# Xenopus tropicalis LOC100488099 (Alcohol dehydrogenase 1A (class I), alpha polypeptide) [A0A6I8SMI9]

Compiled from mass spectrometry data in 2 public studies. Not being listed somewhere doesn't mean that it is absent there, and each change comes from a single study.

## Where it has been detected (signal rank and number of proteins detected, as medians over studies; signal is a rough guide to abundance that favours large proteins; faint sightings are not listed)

* stratum corneum	#50 of 290 (1 study)
* back skin	#1100 of 2100 (1 study)
* toe tip with claw	#1100 of 2100 (1 study)
* toe tip	#1200 of 2300 (1 study)